PECR (Peroxisomal trans-2-enoyl-CoA reductase) in Homo sapiens

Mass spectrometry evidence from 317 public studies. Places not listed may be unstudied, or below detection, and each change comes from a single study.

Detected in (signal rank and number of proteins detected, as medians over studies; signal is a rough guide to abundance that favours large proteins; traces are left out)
- hepatocytes: #350 of 3500 (7 studies, 210 to 610)
- primary hepatocytes: #430 of 4900 (3 studies, 380 to 580)
- liver: #470 of 4700 (20 studies, middle half 370 to 560)
- hepatocyte spheroids: #430 of 3200 (3 studies, 400 to 750)
- Huh7 cells (Homo sapiens with MERS coronavirus): #660 of 6900 (1 study)
- Huh7 cells (Homo sapiens with Severe acute respiratory syndrome coronavirus 2): #790 of 7600 (1 study)
- metastatic pancreatic ductal adenocarcinoma tumor: #780 of 7000 (1 study)
- adipocytes: #570 of 3700 (2 studies, 550 to 600)
- liver spheroids: #590 of 3700 (2 studies, 480 to 690)
- thoracic aorta: #800 of 6800 (1 study)
- Huh7 cells (Homo sapiens with SARS coronavirus): #860 of 6500 (1 study)
- C3A cells: #670 of 3400 (1 study)
- Huh-7 Lunet cells: #730 of 2700 (1 study)
- kidney tubules: #1000 of 5000 (1 study)
- HepG2 cells: #1100 of 6200 (19 studies, middle half 670 to 1500)
- bile duct: #1000 of 4600 (1 study)
- HepAD38 cells: #1000 of 4400 (1 study)
- jejunal enterocytes: #1300 of 6200 (1 study)
- kidney cortex: #1200 of 4600 (2 studies)
- kidney: #1100 of 3600 (6 studies, 960 to 1300)
- proximal tubular epithelial cells: #1400 of 6400 (1 study)
- cultured adipocytes: #1400 of 6000 (1 study)
- subcutaneous adipose tissue: #1100 of 3100 (4 studies, 650 to 2100)
- Hep3B2.1-7 cells: #1600 of 6600 (1 study)
- H1944 cells: #1000 of 2700 (1 study)
- kidney tubulointerstitium: #1700 of 6800 (1 study)
- Capan-2 cells: #1500 of 4900 (1 study)
- Ishikawa cells: #1700 of 6800 (1 study)
- bronchoalveolar lavage fluid: #1500 of 4600 (1 study)
- Huh7 cells: #1900 of 7600 (7 studies, 690 to 5100)
- NUGC-4 cells: #1100 of 2300 (1 study)
- HepaRG cells: #1100 of 2200 (3 studies, 890 to 1300)
- 293T cells: #2100 of 7600 (1 study)
- 293T cells (Homo sapiens with Severe acute respiratory syndrome coronavirus 2): #2100 of 7600 (1 study)
- memory T cells: #1800 of 5500 (1 study)
- AsPC-1 cells: #1600 of 4000 (3 studies, 970 to 1800)
- Caco-2 cells (Homo sapiens with Severe acute respiratory syndrome coronavirus 2): #1900 of 5100 (4 studies, 1600 to 2900)
- Calu-3 cells: #2300 of 7400 (2 studies, 1900 to 2700)
- H4 cells: #1900 of 5100 (1 study)
- A549-ACE2 cells: #2100 of 6000 (2 studies, 1300 to 3000)
- A549-ACE2 cells (Homo sapiens with Severe acute respiratory syndrome coronavirus 2): #2100 of 6000 (2 studies, 1300 to 3000)
- temporal artery: #1800 of 4200 (1 study)
- jejunal mucosa: #2300 of 6400 (1 study)
- induced hepatocytes: #2200 of 5900 (1 study)
- visceral adipose tissue: #1400 of 2400 (2 studies, 1300 to 1500)
- Calu-3 cells (Homo sapiens with Severe acute respiratory syndrome coronavirus 2): #2500 of 7400 (4 studies, 1900 to 3100)
- naive T cells: #2300 of 5400 (1 study)
- blood neutrophils: #2000 of 3900 (8 studies, middle half 1500 to 2200)
- pancreatic cancer cells: #2000 of 4000 (1 study)
- renal proximal tubular epithelial cells: #2600 of 6400 (1 study)
- renal proximal tubular epithelial cells (Homo sapiens with BK polyomavirus): #2600 of 6400 (1 study)
- iPSC-derived astrocytes: #2500 of 6000 (2 studies, 1900 to 3100)
- prostate tumor orthograft (Homo sapiens with Mus musculus): #1700 of 2700 (1 study)
- intestinal organoid monolayers (Homo sapiens with microbial community): #2700 of 6300 (1 study)
- neutrophils: #2200 of 4100 (2 studies, 1900 to 2400)
- skin: #2100 of 3800 (2 studies, 1200 to 3000)
- iPSC-derived microglia: #2800 of 6700 (2 studies, 2400 to 3300)
- synovial membrane: #3000 of 7000 (1 study)
- liver metastasis: #3000 of 7000 (1 study)
- A549 cells (Homo sapiens with Influenza A virus): #3100 of 7100 (4 studies, 2100 to 3900)
- Caco-2 cells: #2600 of 4900 (6 studies, 1000 to 3700)
- ileum: #2200 of 3500 (1 study)
- diffuse intrinsic pontine glioma cells: #2400 of 4100 (1 study)
- LNCaP cells: #3000 of 6400 (4 studies, 1900 to 4000)
- NCI-H2030 cells: #3000 of 6500 (2 studies, 1600 to 4500)
- SK-N-BE(2) cells: #3300 of 7600 (1 study)
- ovarian carcinoma: #2500 of 4400 (1 study)
- A549 cells (Homo sapiens with Simian adenovirus Y25 with Severe acute respiratory syndrome coronavirus 2): #3100 of 6400 (1 study)
- brown adipocytes: #2100 of 3100 (1 study)
- SK-MEL-28 cells: #4000 of 11000 (1 study)
- A549-ACE2 cells (Homo sapiens with Severe acute respiratory syndrome-related coronavirus): #2900 of 5700 (1 study)
- CD8+ CAR-T cells: #3100 of 6400 (1 study)
- TT cells: #3500 of 8100 (1 study)
- A549-hACE2 cells: #3300 of 6700 (1 study)
- N/TERT-1 keratinocytes: #3300 of 6900 (1 study)
- microglia: #3400 of 7200 (1 study)
- iPSC-derived cardiomyocytes: #4200 of 11000 (1 study)
- thyroid gland: #2500 of 4000 (1 study)
- SW1463 cells: #3700 of 8600 (1 study)
- KM12L4a cells: #3000 of 5600 (1 study)
- VCaP cells: #3400 of 7100 (1 study)
- cerebral organoids: #3600 of 7800 (1 study)
- breast: #3500 of 7300 (1 study)
- KM12C cells: #3400 of 6800 (1 study)
- KM12 cells: #3400 of 6700 (1 study)
- pericytes: #3300 of 6500 (1 study)
- A549 cells: #3500 of 7100 (18 studies, middle half 2600 to 3900)
- MD55A3 cells: #3700 of 7700 (1 study)
- A549-hACE2 cells (Homo sapiens with Severe acute respiratory syndrome coronavirus 2): #3400 of 6700 (1 study)
- HEK293 Flp-In cells: #3900 of 8400 (1 study)
- CD4+CCR6+ T cells: #3000 of 5000 (1 study)
- CD4+ CAR-T cells: #3000 of 5100 (1 study)
- lung: #3900 of 8300 (2 studies, 3600 to 4200)
- ARPE-19 cells: #3900 of 8300 (1 study)
- HAP1 cells: #3700 of 7200 (3 studies, 2800 to 5600)
- choroid plexus organoids: #3400 of 6300 (1 study)
- occipital artery: #2800 of 4200 (1 study)
- lung adenocarcinoma cells: #3700 of 7100 (2 studies, 3400 to 4000)
- OV231 cells: #3700 of 7200 (1 study)
- RH36 cells: #2900 of 4300 (1 study)
- AML cells: #3600 of 6600 (1 study)
- LNCaP AI cells: #3700 of 6700 (1 study)
- LX-2 cells: #3800 of 7300 (2 studies, 3100 to 4500)
- peripheral blood mononuclear cells: #3400 of 5900 (1 study)
- CD4+ T cells: #3900 of 7700 (2 studies, 3700 to 4100)
- articular chondrocytes: #3900 of 7200 (1 study)
- LS180 cells: #4700 of 11000 (1 study)
- SNU-423 cells: #3700 of 6600 (1 study)
- Jurkat cells: #4000 of 7500 (3 studies, 3400 to 4900)
- T cells: #3200 of 4700 (2 studies, 2600 to 3700)
- A2780 cells: #4000 of 7600 (2 studies, 3200 to 4800)
- cancer cell lines: #4000 of 7300 (1 study)
- AMO-1 cells: #3400 of 5300 (1 study)
- HEK293T cells: #4100 of 7500 (8 studies, middle half 3800 to 4900)
- enteroids: #3800 of 6300 (1 study)
- ovarian clear cell carcinoma cells: #3800 of 6100 (1 study)
- HEK293T cells (Homo sapiens with Severe acute respiratory syndrome coronavirus 2): #3500 of 5200 (1 study)
- ovarian tumor: #4500 of 8900 (1 study)
- BE(2)-C cells: #4200 of 7400 (1 study)
- MM.1S cells: #4000 of 7000 (3 studies, 4000 to 4800)
- 22Rv1 cells: #4100 of 7000 (2 studies, 3200 to 5000)
- midbrain organoids: #3800 of 6300 (1 study)
- cultured cancer cells: #4400 of 8300 (1 study)
- SU.86.86 cells: #4300 of 7900 (1 study)
- tumor: #3800 of 6200 (1 study)
- PANC-1 cells: #4500 of 8500 (2 studies, 3500 to 5400)
- mammary xenograft tumor (Homo sapiens with Mus musculus): #4400 of 8100 (1 study)
- pericytes (Homo sapiens with Severe acute respiratory syndrome coronavirus 2): #4000 of 6500 (1 study)
- pericytes (Homo sapiens with Human immunodeficiency virus 1 with Severe acute respiratory syndrome coronavirus 2): #4000 of 6500 (1 study)
- HEK293 cells: #4500 of 8100 (7 studies, 4100 to 4900)
- PC-3 cells: #4100 of 6900 (3 studies, 3200 to 4500)
- colon goblet cells: #4100 of 6800 (1 study)
- colorectal cancer organoids: #4000 of 6400 (1 study)
- astrocytes (Homo sapiens with Human immunodeficiency virus 1 with Severe acute respiratory syndrome coronavirus 2): #3700 of 5600 (1 study)
- melanoma: #4300 of 7300 (1 study)
- K562 cells: #4500 of 8100 (1 study)
- gastric cancer cell lines: #4400 of 7500 (1 study)
- astrocytes: #3800 of 5600 (1 study)
- MCF-7 cells: #4400 of 7800 (5 studies, 2600 to 5600)
- LGG275 astrocytoma cells: #3700 of 5300 (1 study)
- THP-1 macrophages: #3800 of 5600 (1 study)
- embryonic stem cells: #4600 of 8100 (4 studies, 3500 to 5100)
- BT-20 cells: #4700 of 8100 (1 study)
- QBI-293 cells: #4400 of 7000 (1 study)
- BT-549 cells: #4500 of 7500 (1 study)
- NCI-H660 cells: #5100 of 9500 (1 study)
- MIA PaCa-2 cells: #4700 of 7800 (2 studies, 4400 to 5000)
- induced pluripotent stem cells: #4900 of 8700 (4 studies, 4700 to 5800)
- breast tumor: #4400 of 6700 (1 study)
- kidney tubular epithelial cells: #5100 of 9200 (1 study)
- VL-17A cells: #4300 of 6100 (1 study)
- fibroblasts (Homo sapiens with Human betaherpesvirus 5): #4500 of 6900 (1 study)
- pancreatic neuroendocrine neoplasm: #4600 of 7000 (1 study)
- Merkel cell carcinoma xenograft tumor (Homo sapiens with Mus musculus): #5800 of 11000 (1 study)
- SW480 cells: #5200 of 8800 (2 studies, 4700 to 5800)
- WM239A cells: #4800 of 7200 (1 study)
- HT-29 cells: #5500 of 9400 (2 studies)
- OVCAR-3 cells: #5300 of 8700 (2 studies, 3800 to 6700)
- embryoid bodies: #5600 of 9500 (1 study)
- NCI-H929 cells: #5300 of 8500 (1 study)
- LS1034 cells: #5100 of 7900 (1 study)
- D283 Med cells: #5600 of 9600 (1 study)
- prefrontal cortex: #5300 of 8500 (1 study)
- MDA-MB-231 cells: #5600 of 9300 (3 studies, 4800 to 5700)
- NALM-6 cells: #5300 of 8100 (1 study)
- colorectal tumor: #5900 of 10000 (1 study)
- cholangiocytes: #5200 of 7500 (1 study)
- IMR-90 cells: #5400 of 8100 (1 study)
- MV4-11 cells: #5200 of 7400 (1 study)
- foreskin fibroblasts: #5800 of 9000 (1 study)
- lymphoma cell lines: #5900 of 9100 (1 study)
- SH-SY5Y cells: #6000 of 9400 (3 studies, 4100 to 6100)
- MDA-MB-468 cells: #6500 of 11000 (1 study)
- prostate cancer cells: #6100 of 9600 (1 study)
- 1321N1 cells: #6900 of 11000 (1 study)
- HCT116 cells: #7000 of 11000 (1 study)

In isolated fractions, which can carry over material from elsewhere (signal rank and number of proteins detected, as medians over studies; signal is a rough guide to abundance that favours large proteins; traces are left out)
- liver, mitochondria: #100 of 480 (1 study)
- liver, low-speed pellet: #350 of 3600 (1 study)
- adipocytes, mitochondria: #320 of 2000 (1 study)
- liver, RIPA-soluble fraction: #380 of 2200 (1 study)
- liver, RIPA-insoluble fraction: #350 of 1600 (1 study)
- liver, microsomes: #620 of 3800 (1 study)
- retinal pigment epithelium, mitochondria-enriched fraction: #670 of 4100 (1 study)
- HepG2 cells, mitochondria: #450 of 1700 (1 study)
- HEK293T cells, SEC61b-positive ER membrane vesicles: #490 of 1700 (1 study)
- PC-3 cells, membranes: #1100 of 4600 (1 study)
- HEK293T cells, microsomes: #1300 of 5600 (1 study)
- glioblastoma cells, mitochondria-associated membranes: #2100 of 7500 (1 study)

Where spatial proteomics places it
- peroxisome: Flp-In 293 cells, HEK293 cells, U2OS cells, THP-1 cells

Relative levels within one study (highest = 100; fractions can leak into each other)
- biliary tract cancer cell lines 100, prostate cancer cell lines 93, liver cancer cell lines 78, pancreas cancer cell lines 77, down to thyroid cancer cells 21
- HCC1569 cells 100, MCF7 cells 57, LCC2 cells 52, SK-BR-3 cells 44, down to HCC1187 cells 27
- HCC1419 cells 100, CAL-51 cells 66, HCC38 cells 65, MCF7 cells 48, down to BT-20 cells 32
- HCC1599 cells 100, MDA-MB-453 cells 91, MDA-MB-231 cells 63, HCC2157 cells 61, down to BT-549 cells 46
- hepatocytes 100, Kupffer cells 11, hepatic stellate cells 1
- embryoid bodies 100, embryonic stem cells 78, foreskin fibroblasts 56
- G-361 cells 100, SH-4 cells 62, SK-MEL-3 cells 61, SK-MEL-1 cells 27, down to A375 cells 8
- TALL-104 cells 100, HAL-01 cells 92, BE-13 cells 78, PEER cells 70, down to COG-LL-394h cells 9
- TT cells 100, SU.86.86 cells 59, COR-L24 cells 23, KYSE-270 cells 1
- adipocytes 100, white adipose tissue 73, stromal vascular fraction 26
- PLC/PRF/5 cells 100, HepG2 cells 88, Hep3B cells 46, HuH-1 cells 30, down to SNU-182 cells 1
- AsPC-1 cells 100, Panc 10.05 cells 26, PANC-1 cells 20, MIA PaCa-2 cells 5, down to SW1990 cells 1
- HepG2 cells 100, LNCaP cells 23, A549 cells 5, HEK293 cells 4, down to RKO cells 1
- PLC/PRF/5 cells 100, HepG2 cells 88, Hep3B cells 46, HuH-1 cells 31, down to SNU-182 cells 1
- NOMO-1 cells 100, MOLM-16 cells 37
- fractions of HEK293T cells: REEP5-positive ER membrane vesicles 100, microsomes 43, whole 18
- fractions of HEK293T cells: SEC61b-positive ER membrane vesicles 100, microsomes 63, whole 26

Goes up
- human 1BR3-hTERT immortalized fibroblasts | 6 Gy irradiation (48 h) vs untreated, in PBRM1 knockout cells | 1.5x (n=2)
- human 22Rv1 prostate cancer cells vs human RWPE-1 benign prostate epithelial cells | 22Rv1 prostate cancer cells vs benign RWPE-1 cells, both in MEM | 1.6x (n=3)
- differentiated epithelial cells of human colon organoids grown in vitro vs stem cells of human colon organoids grown in vitro | differentiated cells vs stem cells | 1.5x (n=3)
- adipocytes differentiated in culture from stromal vascular fraction cells of human subcutaneous adipose tissue | rosiglitazone vs solvent control | 14x (n=7)
- FACS-sorted erythroid cells from in vitro differentiation of human CD34+ hematopoietic stem and progenitor cells | polychromatophilic stage vs late basophilic stage | 2.2x (n=4)
- human HCC827 lung adenocarcinoma cells | gefitinib-resistant HCC827/GR vs parental HCC827 | 2.6x (n=3)
- mitoplasts from human HEK293 cells | ATPAF1, ATPAF2 and FMC1 triple knockout vs wild type | 1.6x (n=2)
- human IMR90 lung fibroblasts | replicative senescent vs proliferative cells | quantified only in Senescent (n=4)
- induced hepatocytes differentiated from human iPSCs in culture vs human induced pluripotent stem cells | induced hepatocytes vs iPSCs, both control | 4.9x (n=5)
- human Ff-I01 iPSCs differentiated into hepatocyte-like cells in 2D culture | day 13 of differentiation vs day 0 iPSCs | 5.7x (n=3)
- human Ff-I01 iPSCs differentiated into hepatocyte-like cells in 2D culture | day 17 of differentiation vs day 0 iPSCs | 33x (n=2)
- human Ff-I01 iPSCs differentiated into hepatocyte-like cells in 2D culture | day 21 of differentiation vs day 0 iPSCs | 28x (n=3)
- human jejunal enteroids derived from adult stem cells | apical-out suspension culture vs Matrigel culture, both in differentiation medium for 6 days | 4.3x (n=4)
- human K029A melanoma cells | pitavastatin (24 h) vs DMSO, in BRAF-inhibitor resistant cells | 1.4x (n=3)
- immortalized human KM155C25 skeletal muscle satellite cells | differentiation day 2 (48 h) vs proliferating myoblasts (day -1) | 1.5x (n=3)
- immortalized human KM155C25 skeletal muscle satellite cells | differentiation day 3 (72 h) vs proliferating myoblasts (day -1) | 2x (n=3)
- immortalized human KM155C25 skeletal muscle satellite cells | differentiation day 4 (96 h) vs proliferating myoblasts (day -1) | 2.2x (n=3)
- fresh-frozen tumour tissue from patients with liver or bile duct cancers | hepatocellular carcinoma vs intrahepatic cholangiocarcinoma on normal liver | 6.4x (n=6)
- human LNCaP prostate cancer cells vs human RWPE-1 benign prostate epithelial cells | LNCaP prostate cancer cells vs benign RWPE-1 cells, both in MEM | 4.1x (n=3)
- human LNCaP cells | compound T (48 h) vs DMSO | 2.1x (n=3)
- human OCI-Ly8 diffuse large B cell lymphoma cells | DOT1L inhibitor plus EZH2 inhibitor vs DMSO | 1.7x (n=4)
- human PANC-1 pancreatic cancer cells | RMC-7977 (168 h) vs DMSO | 1.5x (n=3)
- pancreatic cells differentiated in vitro from human embryonic stem cell line HUES8 | day 59 duct-like organoids vs day 13 pancreatic progenitors | 1.5x (n=3)
- human PC3 prostate cancer cells vs human RWPE-1 benign prostate epithelial cells | PC3 prostate cancer cells vs benign RWPE-1 cells, both in MEM | 1.9x (n=3)
- human PC3 cells | compound T (48 h) vs DMSO | 1.7x (n=3)
- human PC-3 prostate cancer cells | β-boswellic acid (50 µM, 48 h) vs untreated | 3.8x (n=3)
- human RC-K8 lymphoma cell clones | ZNF217 knockout vs wild type | 2.5x (n=4)
- human RD embryonal rhabdomyosarcoma cells | STAU1 knockdown vs control | 3.9x (n=3)
- human ReNcell neural stem cells differentiated into neurons | day 3 vs day 0 of neuronal induction, 2D culture | 1.7x (n=2)
- human ReNcell neural stem cells differentiated into neurons | day 8 vs day 0 of neuronal induction, 2D culture | 2.5x (n=2)
- human ReNcell neural stem cells differentiated into neurons | day 18 vs day 0 of neuronal induction, 2D culture | 3x (n=2)
- human ReNcell neural stem cells differentiated into neurons | day 3 vs day 0 of neuronal induction, 3D culture | 1.9x (n=2); this study has 2 more such comparisons
- human RPE1 cells arrested in G1 with palbociclib | palbociclib 6 days vs 2 days | 1.5x (n=3)
- human RPE1 cells arrested in G1 with palbociclib | palbociclib alone (enlarged) vs palbociclib plus Torin1 for 6 days | 1.6x (n=3)
- in vitro differentiated human SGBS adipocytes | rosiglitazone vs DMSO (8 days) | 2x (n=3)
- in vitro differentiated human SGBS adipocytes | 10 µM TBBPS vs DMSO (8 days) | 1.9x (n=4)
- in vitro differentiated human SGBS adipocytes | 10 µM TCBPS vs DMSO (8 days) | 1.6x (n=4)
- human SH-SY5Y neuroblastoma cells | differentiation for 10 days vs undifferentiated, wild type | 1.8x (n=3)
- full-thickness skin biopsies from leg wounds of healthy older adults | 2 days after wounding vs 1 day after wounding | 1.6x (n=14)

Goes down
- human ASC/TERT1 adipose-derived mesenchymal stem cells carrying an empty vector | osteogenic induction for 14 days vs growth medium (day 0), mock control cells | 2.1x (n=3)
- human ASC/TERT1 adipose-derived mesenchymal stem cells carrying a control shRNA vector | osteogenic induction for 14 days vs growth medium (day 0), control shRNA cells | 1.7x (n=3)
- primary B cells isolated from human peripheral blood and cultured | EBV infection (2 days) vs uninfected | 2x (n=3)
- primary B cells isolated from human peripheral blood and cultured | EBV infection (4 days) vs uninfected | 4.4x (n=3)
- primary B cells isolated from human peripheral blood and cultured | EBV infection (7 days) vs uninfected | 3.5x (n=3)
- primary B cells isolated from human peripheral blood and cultured | EBV infection (14 days) vs uninfected | 2.7x (n=3)
- primary B cells isolated from human peripheral blood and cultured | EBV infection (28 days) vs uninfected | 2.3x (n=3)
- surgically resected breast tissue from patients with triple-negative breast cancer | triple-negative breast tumor vs matched adjacent non-tumor tissue | 2.7x (n=9)
- colon tissue from colorectal cancer patients | colorectal cancer tumor vs adjacent normal tissue | 1.7x (n=45)
- 10-week cortical organoids differentiated from human induced pluripotent stem cells vs human induced pluripotent stem cells (UCLiOO017-A-1 line) | cortical organoids (IDMA medium) vs undifferentiated iPSCs | quantified only in iPSC (n=3)
- embryoid bodies differentiated from human hi12 iPSCs vs human hi12 induced pluripotent stem cells | embryoid bodies vs iPSCs | 1.4x (n=3)
- embryoid bodies differentiated from human HS980 embryonic stem cells vs human HS980 embryonic stem cells | embryoid body differentiation vs undifferentiated stem cells | 1.4x (n=3)
- human HEK293 cells | MFN2-FLAG re-expression vs MFN2 knockout | 1.8x (n=5)
- human HEK293T cells | chronic heat stress 39 °C for 1 day vs 37 °C, wild type | 1.7x (n=3)
- human Hep3B hepatoma cells with endogenous PNPLA3 (HiBiT-tagged) | PNPLA3-I148M vs wild-type PNPLA3 | 1.4x (n=8)
- 3D spheroids of primary human hepatocytes | two weeks vs one week in culture, untreated | 1.7x (n=3)
- human HT-29 colorectal adenocarcinoma cells | 25 µM mitragynine (24 h) vs DMSO vehicle | 2x (n=5)
- human HT-29 colorectal adenocarcinoma cells | 50 µM mitragynine (24 h) vs DMSO vehicle | 1.6x (n=5)
- human iPSC-derived cells carrying doxycycline-inducible NGN2, cultured feeder-free | day 7 of neuronal induction vs undifferentiated iPSCs | 1.7x (n=3)
- human NGN3-inducible iPSC-derived neurons (NGN3m line) differentiated in culture | day 5 vs day 3 of doxycycline-induced NGN3 differentiation | quantified only in Day 3 (n=3)
- human K029A melanoma cells | chronic BRAF-inhibitor resistant vs parental, both DMSO-treated | 4.6x (n=3)
- liver tissue from patients with hepatocellular carcinoma | hepatocellular carcinoma tumor vs adjacent non-tumor tissue | 2.2x (n=124)
- liver tissue of hepatocellular carcinoma patients | hepatocellular carcinoma tumor vs matched adjacent non-tumor tissue | 2.7x (n=8)
- formalin-fixed paraffin-embedded liver tissue from patients with hepatocellular carcinoma | lymphocyte-rich hepatocellular carcinoma vs adjacent normal tissue | 1.7x (n=13)
- RIPA-soluble protein fraction of human liver tissue | severe alcohol-related hepatitis vs healthy liver | 3x (n=11)
- RIPA-insoluble protein fraction of human liver tissue | severe alcohol-related hepatitis vs healthy liver | 1.7x (n=11)
- RIPA-insoluble protein fraction of human liver tissue | severe alcohol-related hepatitis vs alcohol-related cirrhosis | 1.6x (n=11)
- lung tissue of non-small cell lung cancer patients | lung tumor vs normal tumor-adjacent tissue | 2.3x (n=25)
- human induced pluripotent stem cell-derived retinal pigment epithelium monolayers | 48 h after enzymatic dissociation vs undissociated monolayer | 1.5x (n=3)
- human SKOV3-IP1 ovarian cancer cells | 500 nM decitabine vs untreated | 2.3x (n=3)

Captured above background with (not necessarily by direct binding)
- GFP-Trap pull-downs from human HEK293 cells overexpressing EGFP-tagged constructs | EGFP-MAST1 truncation mast116 pull-down vs EGFP alone | 15x (n=3)
- GFP-Trap pull-downs from human HEK293 cells overexpressing EGFP-tagged constructs | EGFP-MAST1 truncation mast168 pull-down vs EGFP alone | 11x (n=3)
- anti-FLAG pull-downs from human HEK293T cells expressing dCas9 and a CXCR4-targeting gRNA | MCP-MLLx3-HSF1 pull-down vs unfused MCP pull-down | quantified only in MLLx3-HSF1 (n=4)
- anti-FLAG pull-downs from human HEK293T cells expressing dCas9 and a CXCR4-targeting gRNA | MCP-VIRF2-ICP4-11-MLLx3 pull-down vs unfused MCP pull-down | quantified only in VIRF2-ICP4-MLLx3 (n=4)
- human HEK293T cells expressing EMC3-mScarlet epitope-tag constructs | ER-tag anti-HA IP vs control-tag IP | quantified only in ER IP (n=3)
- lysates of interferon-treated, differentiated HBV-replicating HepG2H1.3 cells, pulled down with streptavidin beads | single-stranded DNA oligomer 034 pull-down vs beads only | 2.6x (n=4)
- lysates of interferon-treated, differentiated HBV-replicating HepG2H1.3 cells, pulled down with streptavidin beads | single-stranded DNA oligomer 035 pull-down vs beads only | 9.2x (n=4)

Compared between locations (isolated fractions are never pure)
- Homo sapiens A549 cells | late vs early endosomes, infected without amphotericin B | 2.8x lower (n=3)
- Homo sapiens | primary adipocytes vs stromal vascular fraction | 3.8x higher (n=7)
- Homo sapiens CD4+ T cells | nucleus vs cytosol, resting cells | 4.5x higher (n=3)
- Homo sapiens CD4+ T cells | membrane/organelle fraction vs cytosol, resting cells | 4.1x higher (n=3)
- human HEK293T cells expressing cleavable epitope-tagged REEP5 | microsomes vs cell lysate | 2.3x higher (n=3)
- human HEK293T cells expressing cleavable epitope-tagged SEC61b | microsomes vs cell lysate | 2.3x higher (n=3)
- Homo sapiens | hepatic stellate cells vs hepatocytes | 360x lower (n=3)
- Homo sapiens | HepG2 cells vs PH5CH hepatocytes | 89x higher (n=3)
- Homo sapiens | HLE cells vs PH5CH hepatocytes | 14x higher (n=3)
- Homo sapiens | Huh-7 Lunet hepatoma cells vs HEK293 cells | quantified only in Huh-7 Lunet (n=4)
- Homo sapiens | liver sinusoidal endothelial cells vs hepatocytes | quantified only in Hepatocytes (n=3)
- Homo sapiens | visceral vs subcutaneous adipose tissue | 1.8x lower (n=32)
- Homo sapiens | whole adipose tissue vs stromal vascular fraction | 2.9x higher (n=7)